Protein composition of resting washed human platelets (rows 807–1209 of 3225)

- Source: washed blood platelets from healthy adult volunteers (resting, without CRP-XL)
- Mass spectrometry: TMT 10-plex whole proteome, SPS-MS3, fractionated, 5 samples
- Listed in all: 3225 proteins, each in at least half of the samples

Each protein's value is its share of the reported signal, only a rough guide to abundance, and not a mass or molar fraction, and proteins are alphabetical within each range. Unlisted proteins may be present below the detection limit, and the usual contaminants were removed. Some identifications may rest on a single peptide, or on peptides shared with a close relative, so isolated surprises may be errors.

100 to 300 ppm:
- Arf-GAP with coiled-coil, ANK repeat and PH domain-containing protein 2 (ACAP2) [Q15057]
- Low molecular weight phosphotyrosine protein phosphatase (ACP1) [P24666]
- Long-chain-fatty-acid--CoA ligase 5 (ACSL5) [Q9ULC5]
- Alpha-centractin (ACTR1A) [P61163]
- Alcohol dehydrogenase class-3 (ADH5) [P11766]
- Adenylosuccinate lyase (ADSL) [P30566]
- Angiotensinogen (AGT) [P01019]
- Fructose-bisphosphate aldolase C (ALDOC) [P09972]
- Angiopoietin-1 (ANGPT1) [Q15389]
- AP-2 complex subunit mu (AP2M1) [Q96CW1]
- Apolipoprotein C-I (APOC1) [P02654]
- ADP-ribosylation factor 5 (ARF5) [P84085]
- Rho GTPase-activating protein 10 (ARHGAP10) [A1A4S6]
- Rho guanine nucleotide exchange factor 7 (ARHGEF7) [Q14155]
- Protein bicaudal D homolog 2 (BICD2) [Q8TD16]
- eIF5-mimic protein 2 (BZW1) [Q7L1Q6]
- Multifunctional protein CAD (CAD) [P27708]
- Clathrin light chain B (CLTB) [P09497]
- 2',3'-cyclic-nucleotide 3'-phosphodiesterase (CNP) [P09543]
- Casein kinase II subunit alpha' (CSNK2A2) [P19784]
- Cathepsin D (CTSD) [P07339]
- Cullin-2 (CUL2) [Q13617]
- Cullin-3 (CUL3) [Q13618]
- 2,4-dienoyl-CoA reductase [(3E)-enoyl-CoA-producing], mitochondrial (DECR1) [Q16698]
- ATP-dependent RNA helicase DHX29 (DHX29) [Q7Z478]
- DnaJ homolog subfamily C member 3 (DNAJC3) [Q13217]
- Dedicator of cytokinesis protein 5 (DOCK5) [Q9H7D0]
- Docking protein 1 (DOK1) [Q99704]
- Thymidylate kinase (DTYMK) [P23919]
- Enoyl-CoA hydratase, mitochondrial (ECHS1) [P30084]
- Elongation factor 2 (EEF2) [P13639]
- Translation initiation factor eIF2B subunit alpha (EIF2B1) [Q14232]
- Eukaryotic initiation factor 4A-II (EIF4A2) [Q14240]
- Epidermal growth factor receptor substrate 15-like 1 (EPS15L1) [Q9UBC2]
- Serine/threonine-protein kinase/endoribonuclease IRE1 (ERN1) [O75460]
- Exocyst complex component 1 (EXOC1) [Q9NV70]
- Exocyst complex component 7 (EXOC7) [Q9UPT5]
- Peptidyl-prolyl cis-trans isomerase FKBP5 (FKBP5) [Q13451]
- Alpha-(1,6)-fucosyltransferase (FUT8) [Q9BYC5]
- Trifunctional purine biosynthetic protein adenosine-3 (GART) [P22102]
- 1,4-alpha-glucan-branching enzyme (GBE1) [Q04446]
- Glycerol kinase (GK) [P32189]
- Glutaredoxin-3 (GLRX3) [O76003]
- Glutaminase kidney isoform, mitochondrial (GLS) [O94925]
- Glycogen synthase kinase-3 beta (GSK3B) [P49841]
- Guanylate cyclase soluble subunit alpha-1 (GUCY1A1) [Q02108]
- E3 ubiquitin-protein ligase HECTD3 (HECTD3) [Q5T447]
- Adenosine 5'-monophosphoramidase HINT2 (HINT2) [Q9BX68]
- HLA class I histocompatibility antigen, alpha chain E (HLA-E) [P13747]
- Histidine-rich glycoprotein (HRG) [P04196]
- Heat shock protein 105 kDa (HSPH1) [Q92598]
- Immunoglobulin kappa constant (IGKC) [P01834]
- Phosphatidylinositol 3,4,5-trisphosphate 5-phosphatase 2 (INPPL1) [O15357]
- Lysosome-associated membrane glycoprotein 1 (LAMP1) [P11279]
- Protein LZIC (LZIC) [Q8WZA0]
- Dolichyl-diphosphooligosaccharide--protein glycosyltransferase subunit MAGT1 (MAGT1) [Q9H0U3]
- MAP kinase-activated protein kinase 2 (MAPKAPK2) [P49137]
- Methionine--tRNA ligase, cytoplasmic (MARS1) [P56192]
- Myotrophin (MTPN) [P58546]
- NEDD8-activating enzyme E1 regulatory subunit (NAE1) [Q13564]
- NCK-interacting protein with SH3 domain (NCKIPSD) [Q9NZQ3]
- NADH-ubiquinone oxidoreductase 75 kDa subunit, mitochondrial (NDUFS1) [P28331]
- Osteoclast-stimulating factor 1 (OSTF1) [Q92882]
- Poly(rC)-binding protein 2 (PCBP2) [Q15366]
- Prefoldin subunit 2 (PFDN2) [Q9UHV9]
- Phosphoglycerate mutase 1 (PGAM1) [P18669]
- Serine/threonine-protein kinase N1 (PKN1) [Q16512]
- 1-phosphatidylinositol 4,5-bisphosphate phosphodiesterase beta-2 (PLCB2) [Q00722]
- Pleckstrin homology domain-containing family O member 2 (PLEKHO2) [Q8TD55]
- Plexin-B2 (PLXNB2) [O15031]
- Phosphomevalonate kinase (PMVK) [Q15126]
- Peptidyl-prolyl cis-trans isomerase D (PPID) [Q08752]
- Serine/threonine-protein phosphatase PP1-alpha catalytic subunit (PPP1CA) [P62136]
- Protein phosphatase 1 regulatory subunit 7 (PPP1R7) [Q15435]
- Serine/threonine-protein phosphatase 2A 56 kDa regulatory subunit alpha isoform (PPP2R5A) [Q15172]
- Prolyl endopeptidase (PREP) [P48147]
- cAMP-dependent protein kinase type II-alpha regulatory subunit (PRKAR2A) [P13861]
- Prosaposin (PSAP) [P07602]
- 26S proteasome non-ATPase regulatory subunit 6 (PSMD6) [Q15008]
- 26S proteasome non-ATPase regulatory subunit 9 (PSMD9) [O00233]
- Transcriptional activator protein Pur-alpha (PURA) [Q00577]
- Rab3 GTPase-activating protein catalytic subunit (RAB3GAP1) [Q15042]
- Rab-like protein 3 (RABL3) [Q5HYI8]
- Ras-related C3 botulinum toxin substrate 2 (RAC2) [P15153]
- Ran-specific GTPase-activating protein (RANBP1) [P43487]
- Ras-related protein Rap-2b (RAP2B) [P61225]
- Ras GTPase-activating protein 1 (RASA1) [P20936]
- Ribonuclease inhibitor (RNH1) [P13489]
- Small ribosomal subunit protein eS12 (RPS12) [P25398]
- Ribosomal protein S6 kinase alpha-3 (RPS6KA3) [P51812]
- Reticulon-2 (RTN2) [O75298]
- RNA transcription, translation and transport factor protein (RTRAF) [Q9Y224]
- Specifically androgen-regulated gene protein (SARG) [Q9BW04]
- Serine hydroxymethyltransferase, mitochondrial (SHMT2) [P34897]
- Src-like-adapter 2 (SLA2) [Q9H6Q3]
- SLAIN motif-containing protein 2 (SLAIN2) [Q9P270]
- ADP/ATP translocase 3 (SLC25A6) [P12236]
- Long-chain fatty acid transport protein 4 (SLC27A4) [Q6P1M0]
- Sodium/hydrogen exchanger 9 (SLC9A9) [Q8IVB4]
- Spectrin alpha chain, non-erythrocytic 1 (SPTAN1) [Q13813]
- Sorcin (SRI) [P30626]
- Striatin-4 (STRN4) [Q9NRL3]
- Dolichyl-diphosphooligosaccharide--protein glycosyltransferase subunit STT3A (STT3A) [P46977]
- Dolichyl-diphosphooligosaccharide--protein glycosyltransferase subunit STT3B (STT3B) [Q8TCJ2]
- Syntaxin-binding protein 5 (STXBP5) [Q5T5C0]
- Sulfotransferase 1A1 (SULT1A1) [P50225]
- Thioredoxin-related transmembrane protein 1 (TMX1) [Q9H3N1]
- TRAF2 and NCK-interacting protein kinase (TNIK) [Q9UKE5]
- Cdc42-interacting protein 4 (TRIP10) [Q15642]
- Ubiquitin-like modifier-activating enzyme 6 (UBA6) [A0AVT1]
- Ubiquitin-conjugating enzyme E2 K (UBE2K) [P61086]
- E3 UFM1-protein ligase 1 (UFL1) [O94874]
- Cytochrome b-c1 complex subunit 7 (UQCRB) [P14927]
- Proto-oncogene vav (VAV1) [P15498]
- Villin-1 (VIL1) [P09327]
- Vacuolar protein sorting-associated protein 4B (VPS4B) [O75351]
- Centromere/kinetochore protein zw10 homolog (ZW10) [O43264]

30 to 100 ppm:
- ATP-binding cassette sub-family B member 6 (ABCB6) [Q9NP58]
- Multidrug resistance-associated protein 1 (ABCC1) [P33527]
- ATP-binding cassette sub-family E member 1 (ABCE1) [P61221]
- Putative protein-lysine deacylase ABHD14B (ABHD14B) [Q96IU4]
- Costars family protein ABRACL (ABRACL) [Q9P1F3]
- Acetyl-CoA acetyltransferase, cytosolic (ACAT2) [Q9BWD1]
- Long-chain-fatty-acid--CoA ligase 4 (ACSL4) [O60488]
- Mitochondrial inner membrane m-AAA protease component AFG3L2 (AFG3L2) [Q9Y4W6]
- Apoptosis-inducing factor 1, mitochondrial (AIFM1) [O95831]
- Aldo-keto reductase family 1 member A1 (AKR1A1) [P14550]
- RAC-beta serine/threonine-protein kinase (AKT2) [P31751]
- Delta-aminolevulinic acid dehydratase (ALAD) [P13716]
- Delta-1-pyrroline-5-carboxylate dehydrogenase, mitochondrial (ALDH4A1) [P30038]
- AP-1 complex subunit sigma-1A (AP1S1) [P61966]
- Amyloid beta precursor like protein 2 (APLP2) [Q06481]
- Adipocyte plasma membrane-associated protein (APMAP) [Q9HDC9]
- Apolipoprotein C-III (APOC3) [P02656]
- DCC-interacting protein 13-alpha (APPL1) [Q9UKG1]
- Rho GTPase-activating protein 17 (ARHGAP17) [Q68EM7]
- Rho guanine nucleotide exchange factor 2 (ARHGEF2) [Q92974]
- Armadillo repeat-containing X-linked protein 3 (ARMCX3) [Q9UH62]
- Argininosuccinate lyase (ASL) [P04424]
- Ubiquitin-like-conjugating enzyme ATG3 (ATG3) [Q9NT62]
- ATP synthase peripheral stalk subunit F6, mitochondrial (ATP5PF) [P18859]
- V-type proton ATPase subunit d 1 (ATP6V0D1) [P61421]
- V-type proton ATPase subunit C 1 (ATP6V1C1) [P21283]
- BAG family molecular chaperone regulator 5 (BAG5) [Q9UL15]
- B-cell scaffold protein with ankyrin repeats (BANK1) [Q8NDB2]
- BET1 homolog (BET1) [O15155]
- Flavin reductase (NADPH) (BLVRB) [P30043]
- Basigin (BSG) [P35613]
- Complement component 1 Q subcomponent-binding protein, mitochondrial (C1QBP) [Q07021]
- Small membrane A-kinase anchor protein (C2orf88) [Q9BSF0]
- Complement C5 (C5) [P01031]
- Carbonic anhydrase 13 (CA13) [Q8N1Q1]
- Caspase-3 (CASP3) [P42574]
- Caspase-6 (CASP6) [P55212]
- Leukocyte surface antigen CD47 (CD47) [Q08722]
- Centrosomal protein of 170 kDa (CEP170) [Q5SW79]
- Chitinase domain-containing protein 1 (CHID1) [Q9BWS9]
- Charged multivesicular body protein 4b (CHMP4B) [Q9H444]
- Charged multivesicular body protein 5 (CHMP5) [Q9NZZ3]
- CLIP-associating protein 1 (CLASP1) [Q7Z460]
- C-type lectin domain family 1 member B (CLEC1B) [Q9P126]
- Protein canopy homolog 3 (CNPY3) [Q9BT09]
- Coatomer subunit epsilon (COPE) [O14579]
- COP9 signalosome complex subunit 5 (COPS5) [Q92905]
- Coatomer subunit zeta-1 (COPZ1) [P61923]
- Cytochrome c oxidase subunit 5A, mitochondrial (COX5A) [P20674]
- Cytochrome c oxidase subunit 7A2, mitochondrial (COX7A2) [P14406]
- Quinone oxidoreductase (CRYZ) [Q08257]
- CTP synthase 1 (CTPS1) [P17812]
- Cullin-5 (CUL5) [Q93034]
- Dystroglycan 1 (DAG1) [Q14118]
- Deoxycytidylate deaminase (DCTD) [P32321]
- ATP-dependent RNA helicase DDX1 (DDX1) [Q92499]
- ATP-dependent RNA helicase DDX19A (DDX19A) [Q9NUU7]
- Deoxyribose-phosphate aldolase (DERA) [Q9Y315]
- Diacylglycerol kinase gamma (DGKG) [P49619]
- Dehydrogenase/reductase SDR family member 7 (DHRS7) [Q9Y394]
- Dihydrolipoyl dehydrogenase, mitochondrial (DLD) [P09622]
- Dynamin-3 (DNM3) [Q9UQ16]
- Dedicator of cytokinesis protein 11 (DOCK11) [Q5JSL3]
- Cytoplasmic dynein 1 light intermediate chain 1 (DYNC1LI1) [Q9Y6G9]
- Elongation factor 1-delta (EEF1D) [P29692]
- Ephrin-B1 (EFNB1) [P98172]
- EH domain-containing protein 4 (EHD4) [Q9H223]
- Eukaryotic translation initiation factor 2 subunit 1 (EIF2S1) [P05198]
- Eukaryotic translation initiation factor 3 subunit E (EIF3E) [P60228]
- Eukaryotic translation initiation factor 3 subunit J (EIF3J) [O75822]
- Eukaryotic translation initiation factor 4 gamma 3 (EIF4G3) [O43432]
- Engulfment and cell motility protein 1 (ELMO1) [Q92556]
- Elongin-B (ELOB) [Q15370]
- Elongin-C (ELOC) [Q15369]
- ER membrane protein complex subunit 1 (EMC1) [Q8N766]
- Echinoderm microtubule-associated protein-like 3 (EML3) [Q32P44]
- Gamma-enolase (ENO2) [P09104]
- Bifunctional glutamate/proline--tRNA ligase (EPRS1) [P07814]
- Endoplasmic reticulum resident protein 44 (ERP44) [Q9BS26]
- Exocyst complex component 2 (EXOC2) [Q96KP1]
- Exocyst complex component 8 (EXOC8) [Q8IYI6]
- Prothrombin (F2) [P00734]
- Protein FAM114A2 (FAM114A2) [Q9NRY5]
- Protein FAM162A (FAM162A) [Q96A26]
- Phenylalanine--tRNA ligase beta subunit (FARSB) [Q9NSD9]
- FYVE, RhoGEF and PH domain-containing protein 3 (FGD3) [Q5JSP0]
- FGFR1 oncogene partner 2 (FGFR1OP2) [Q9NVK5]
- FHF complex subunit HOOK interacting protein 2A (FHIP2A) [Q5W0V3]
- FK506-binding protein 15 (FKBP15) [Q5T1M5]
- Ketosamine-3-kinase (FN3KRP) [Q9HA64]
- Glutamate--cysteine ligase regulatory subunit (GCLM) [P48507]
- ARF GTPase-activating protein GIT1 (GIT1) [Q9Y2X7]
- Beta-galactosidase (GLB1) [P16278]
- Mannose-1-phosphate guanylyltransferase catalytic subunit beta (GMPPB) [Q9Y5P6]
- GMP reductase 1 (GMPR) [P36959]
- Golgin subfamily A member 2 (GOLGA2) [Q08379]
- Aspartate aminotransferase, mitochondrial (GOT2) [P00505]
- G protein-coupled receptor kinase 6 (GRK6) [P43250]
- Glutathione reductase, mitochondrial (GSR) [P00390]
- Glycogenin-1 (GYG1) [P46976]
- Vigilin (HDLBP) [Q00341]
- Hepatocyte growth factor-regulated tyrosine kinase substrate (HGS) [O14964]
- HLA class I histocompatibility antigen, A alpha chain (HLA-A) [P04439]
- Hydroxymethylglutaryl-CoA lyase, mitochondrial (HMGCL) [P35914]
- Protein Hook homolog 3 (HOOK3) [Q86VS8]
- Hypoxanthine-guanine phosphoribosyltransferase (HPRT1) [P00492]
- Estradiol 17-beta-dehydrogenase 11 (HSD17B11) [Q8NBQ5]
- Isocitrate dehydrogenase [NAD] subunit alpha, mitochondrial (IDH3A) [P50213]
- Insulin-like growth factor 2 mRNA-binding protein 2 (IGF2BP2) [Q9Y6M1]
- Immunoglobulin heavy constant gamma 1 (IGHG1) [P01857]
- Immunoglobulin lambda constant 2 (IGLC2) [P0DOY2]
- Importin-9 (IPO9) [Q96P70]
- Inositol 1,4,5-triphosphate receptor associated 2 (IRAG2) [Q12912]
- Inter-alpha-trypsin inhibitor heavy chain H1 (ITIH1) [P19827]
- Tyrosine-protein kinase JAK2 (JAK2) [O60674]
- Junctional adhesion molecule C (JAM3) [Q9BX67]
- Kinesin-like protein KIF13B (KIF13B) [Q9NQT8]
- Kininogen-1 (KNG1) [P01042]
- Low density lipoprotein receptor adapter protein 1 (LDLRAP1) [Q5SW96]
- Galectin-1 (LGALS1) [P09382]
- Protein ERGIC-53 (LMAN1) [P49257]
- Lon protease homolog, mitochondrial (LONP1) [P36776]
- Lipoma-preferred partner (LPP) [Q93052]
- Leucine-rich PPR motif-containing protein, mitochondrial (LRPPRC) [P42704]
- Leucine-rich repeat-containing protein 47 (LRRC47) [Q8N1G4]
- Acyl-protein thioesterase 2 (LYPLA2) [O95372]
- MAP kinase-activating death domain protein (MADD) [Q8WXG6]
- Alpha-mannosidase 2 (MAN2A1) [Q16706]
- Dual specificity mitogen-activated protein kinase kinase 2 (MAP2K2) [P36507]
- NAD-dependent malic enzyme, mitochondrial (ME2) [P23368]
- LRP chaperone MESD (MESD) [Q14696]
- Mitochondrial fission factor (MFF) [Q9GZY8]
- Calcium uptake protein 1, mitochondrial (MICU1) [Q9BPX6]
- Ubiquitin carboxyl-terminal hydrolase MINDY-1 (MINDY1) [Q8N5J2]
- Myosin phosphatase Rho-interacting protein (MPRIP) [Q6WCQ1]
- Cytochrome c oxidase subunit 2 (MT-CO2) [P00403]
- Serine/threonine-protein kinase mTOR (MTOR) [P42345]
- c-Myc-binding protein (MYCBP) [Q99417]
- Unconventional myosin-IXb (MYO9B) [Q13459]
- Nascent polypeptide-associated complex subunit alpha, muscle-specific form (NACA) [E9PAV3]
- Asparagine--tRNA ligase, cytoplasmic (NARS1) [O43776]
- NBAS subunit of NRZ tethering complex (NBAS) [A2RRP1]
- NADH dehydrogenase [ubiquinone] 1 alpha subcomplex subunit 5 (NDUFA5) [Q16718]
- NADH dehydrogenase [ubiquinone] 1 subunit C2 (NDUFC2) [O95298]
- NADH dehydrogenase [ubiquinone] iron-sulfur protein 3, mitochondrial (NDUFS3) [O75489]
- NLR family member X1 (NLRX1) [Q86UT6]
- Glycylpeptide N-tetradecanoyltransferase 1 (NMT1) [P30419]
- Nuclear receptor-binding protein (NRBP1) [Q9UHY1]
- Cytosolic purine 5'-nucleotidase (NT5C2) [P49902]
- Nucleobindin-2 (NUCB2) [P80303]
- Nuclear migration protein nudC (NUDC) [Q9Y266]
- 2-oxoglutarate dehydrogenase complex component E1 (OGDH) [Q02218]
- Oxysterol-binding protein-related protein 8 (OSBPL8) [Q9BZF1]
- Ubiquitin thioesterase OTUB1 (OTUB1) [Q96FW1]
- Pannexin-1 (PANX1) [Q96RD7]
- Partitioning defective 3 homolog (PARD3) [Q8TEW0]
- Prenylcysteine oxidase 1-like (PCYOX1L) [Q8NBM8]
- Programmed cell death protein 6 (PDCD6) [O75340]
- Pyruvate dehydrogenase E1 component subunit alpha, somatic form, mitochondrial (PDHA1) [P08559]
- [Pyruvate dehydrogenase (acetyl-transferring)] kinase isozyme 1, mitochondrial (PDK1) [Q15118]
- Prefoldin subunit 1 (PFDN1) [O60925]
- Prefoldin subunit 5 (PFDN5) [Q99471]
- 6-phosphogluconolactonase (PGLS) [O95336]
- Glucose 1,6-bisphosphate synthase (PGM2L1) [Q6PCE3]
- Membrane-associated progesterone receptor component 1 (PGRMC1) [O00264]
- Phosphatidylinositol 4-kinase alpha (PI4KA) [P42356]
- Phosphatidylinositol 4,5-bisphosphate 3-kinase catalytic subunit beta isoform (PIK3CB) [P42338]
- Phosphatidylinositol 4,5-bisphosphate 3-kinase catalytic subunit gamma isoform (PIK3CG) [P48736]
- Peptidyl-prolyl cis-trans isomerase NIMA-interacting 1 (PIN1) [Q13526]
- Phospholipase A-2-activating protein (PLAA) [Q9Y263]
- Plexin-A4 (PLXNA4) [Q9HCM2]
- Plexin-B3 (PLXNB3) [Q9ULL4]
- Phosphopantothenate--cysteine ligase (PPCS) [Q9HAB8]
- Protein phosphatase 1 regulatory subunit 3E (PPP1R3E) [Q9H7J1]
- Serine/threonine-protein phosphatase 2A 55 kDa regulatory subunit B alpha isoform (PPP2R2A) [P63151]
- Protein phosphatase 3 catalytic subunit alpha (PPP3CA) [Q08209]
- Serine/threonine-protein phosphatase 6 catalytic subunit (PPP6C) [O00743]
- Serine/threonine-protein phosphatase 6 regulatory subunit 3 (PPP6R3) [Q5H9R7]
- 5'-AMP-activated protein kinase subunit beta-1 (PRKAB1) [Q9Y478]
- Ribose-phosphate pyrophosphokinase 2 (PRPS2) [P11908]
- Proteasome subunit alpha type-3 (PSMA3) [P25788]
- Proteasome subunit alpha type-4 (PSMA4) [P25789]
- Proteasome subunit alpha type-5 (PSMA5) [P28066]
- Proteasome subunit alpha type-7 (PSMA7) [O14818]
- 26S proteasome regulatory subunit 7 (PSMC2) [P35998]
- 26S proteasome regulatory subunit 6B (PSMC4) [P43686]
- 26S proteasome non-ATPase regulatory subunit 2 (PSMD2) [Q13200]
- 26S proteasome non-ATPase regulatory subunit 7 (PSMD7) [P51665]
- Polypyrimidine tract-binding protein 1 (PTBP1) [P26599]
- Protein-tyrosine kinase 2-beta (PTK2B) [Q14289]
- Tyrosine-protein phosphatase non-receptor type 18 (PTPN18) [Q99952]
- Partner of Y14 and mago (PYM1) [Q9BRP8]
- Glutamine--tRNA ligase (QARS1) [P47897]
- Dihydropteridine reductase (QDPR) [P09417]
- Ras-related protein Rab-11A (RAB11A) [P62491]
- Rab11 family-interacting protein 3 (RAB11FIP3) [O75154]
- Ras-related protein Rab-21 (RAB21) [Q9UL25]
- Ras-related protein Rab-30 (RAB30) [Q15771]
- Ras-related protein Rab-33A (RAB33A) [Q14088]
- Ras-related protein Rab-38 (RAB38) [P57729]
- Rab3 GTPase-activating protein non-catalytic subunit (RAB3GAP2) [Q9H2M9]
- Ras-related protein Rab-4B (RAB4B) [P61018]
- Ras-related protein Rab-5B (RAB5B) [P61020]
- UV excision repair protein RAD23 homolog B (RAD23B) [P54727]
- Retinoic acid receptor responder protein 2 (RARRES2) [Q99969]
- Rho-related GTP-binding protein RhoF (RHOF) [Q9HBH0]
- RIPOR family member 3 (RIPOR3) [Q96MK2]
- Large ribosomal subunit protein P2 (RPLP2) [P05387]
- RRP12-like protein (RRP12) [Q5JTH9]
- Secretory carrier-associated membrane protein 1 (SCAMP1) [O15126]
- Secretory carrier-associated membrane protein 3 (SCAMP3) [O14828]
- Sterol carrier protein 2 (SCP2) [P22307]
- Succinate dehydrogenase [ubiquinone] flavoprotein subunit, mitochondrial (SDHA) [P31040]
- Protein transport protein Sec24C (SEC24C) [P53992]
- Plasminogen activator inhibitor 1 (SERPINE1) [P05121]
- Pigment epithelium-derived factor (SERPINF1) [P36955]
- Alpha-2-antiplasmin (SERPINF2) [P08697]
- Plasma protease C1 inhibitor (SERPING1) [P05155]
- Small glutamine-rich tetratricopeptide repeat-containing protein alpha (SGTA) [O43765]
- Adapter SH3BGRL (SH3BGRL) [O75368]
- Endophilin-B2 (SH3GLB2) [Q9NR46]
- Superkiller complex protein 2 (SKIC2) [Q15477]
- Superkiller complex protein 3 (SKIC3) [Q6PGP7]
- Tricarboxylate transport protein, mitochondrial (SLC25A1) [P53007]
- Mitochondrial 2-oxoglutarate/malate carrier protein (SLC25A11) [Q02978]
- Choline transporter-like protein 1 (SLC44A1) [Q8WWI5]
- Band 3 anion transport protein (SLC4A1) [P02730]
- Stromal membrane-associated protein 1 (SMAP1) [Q8IYB5]
- Spermine synthase (SMS) [P52788]
- Sorting nexin-9 (SNX9) [Q9Y5X1]
- C-Jun-amino-terminal kinase-interacting protein 4 (SPAG9) [O60271]
- Spatacsin (SPG11) [Q96JI7]
- Serglycin (SRGN) [P10124]
- Signal transducing adapter molecule 2 (STAM2) [O75886]
- Signal transducer and activator of transcription 1-alpha/beta (STAT1) [P42224]
- Signal transducer and activator of transcription 5A (STAT5A) [P42229]
- Signal transducer and activator of transcription 5B (STAT5B) [P51692]
- Serine/threonine-protein kinase 26 (STK26) [Q9P289]
- Stomatin-like protein 2, mitochondrial (STOML2) [Q9UJZ1]
- Sushi domain-containing protein 1 (SUSD1) [Q6UWL2]
- Heterogeneous nuclear ribonucleoprotein Q (SYNCRIP) [O60506]
- Transforming acidic coiled-coil-containing protein 1 (TACC1) [O75410]
- Antigen peptide transporter 1 (TAP1) [Q03518]
- Antigen peptide transporter 2 (TAP2) [Q03519]
- TBC1 domain family member 10B (TBC1D10B) [Q4KMP7]
- TBC1 domain family member 13 (TBC1D13) [Q9NVG8]
- Tandem C2 domains nuclear protein (TC2N) [Q8N9U0]
- Testis development-related protein (TDRP) [Q86YL5]
- Calcineurin B homologous protein 3 (TESC) [Q96BS2]
- Testis-expressed protein 264 (TEX264) [Q9Y6I9]
- Serine/threonine-protein kinase tousled-like 1 (TLK1) [Q9UKI8]
- Transmembrane emp24 domain-containing protein 2 (TMED2) [Q15363]
- Voltage-gated monoatomic cation channel TMEM109 (TMEM109) [Q9BVC6]
- Transmembrane protein 40 (TMEM40) [Q8WWA1]
- Transmembrane protein 43 (TMEM43) [Q9BTV4]
- Thymosin beta-10 (TMSB10) [P63313]
- Thiol S-methyltransferase TMT1A (TMT1A) [Q9H8H3]
- Tensin-1 (TNS1) [Q9HBL0]
- Mitochondrial import receptor subunit TOM70 (TOMM70) [O94826]
- Tripeptidyl-peptidase 1 (TPP1) [O14773]
- Translationally-controlled tumor protein (TPT1) [P13693]
- Translocating chain-associated membrane protein 1 (TRAM1) [Q15629]
- TSC22 domain family protein 4 (TSC22D4) [Q9Y3Q8]
- Translin (TSN) [Q15631]
- Tetratricopeptide repeat protein 27 (TTC27) [Q6P3X3]
- Transthyretin (TTR) [P02766]
- NEDD8-activating enzyme E1 catalytic subunit (UBA3) [Q8TBC4]
- Ubiquitin-like modifier-activating enzyme 5 (UBA5) [Q9GZZ9]
- Ubiquitin-associated protein 2-like (UBAP2L) [Q14157]
- Ubiquitin-conjugating enzyme E2 D3 (UBE2D3) [P61077]
- Ubiquitin-conjugating enzyme E2 H (UBE2H) [P62256]
- UBX domain-containing protein 6 (UBXN6) [Q9BZV1]
- Cytochrome b-c1 complex subunit 8 (UQCRQ) [O14949]
- Ubiquitin carboxyl-terminal hydrolase 14 (USP14) [P54578]
- Ubiquitin carboxyl-terminal hydrolase 24 (USP24) [Q9UPU5]
- Vesicle-associated membrane protein 7 (VAMP7) [P51809]
- Valine--tRNA ligase (VARS1) [P26640]
- Vascular endothelial growth factor C (VEGFC) [P49767]
- Vacuolar protein-sorting-associated protein 25 (VPS25) [Q9BRG1]
- Vacuolar protein sorting-associated protein 29 (VPS29) [Q9UBQ0]
- Vacuolar protein sorting-associated protein 33B (VPS33B) [Q9H267]
- Vacuolar protein sorting-associated protein 4A (VPS4A) [Q9UN37]
- V-type immunoglobulin domain-containing suppressor of T-cell activation (VSIR) [Q9H7M9]
- Serine/threonine-protein kinase WNK1 (WNK1) [Q9H4A3]
- Tyrosine-protein kinase Yes (YES1) [P07947]
- Synaptobrevin homolog YKT6 (YKT6) [O15498]